Title: Brassica oleracea A0A0D3AV28 Fructose-bisphosphate aldolase

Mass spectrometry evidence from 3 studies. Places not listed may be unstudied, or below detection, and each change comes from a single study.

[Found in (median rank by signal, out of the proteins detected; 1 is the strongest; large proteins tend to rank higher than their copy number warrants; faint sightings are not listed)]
* fermented cabbage (microbial community with Brassica oleracea)	no. 97 of 1000 (1 study)
* leaf	no. 460 of 5200 (1 study)

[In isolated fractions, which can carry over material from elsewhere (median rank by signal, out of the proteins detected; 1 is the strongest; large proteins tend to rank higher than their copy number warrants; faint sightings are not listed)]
* apoplast, extracellular vesicles	no. 53 of 890 (1 study)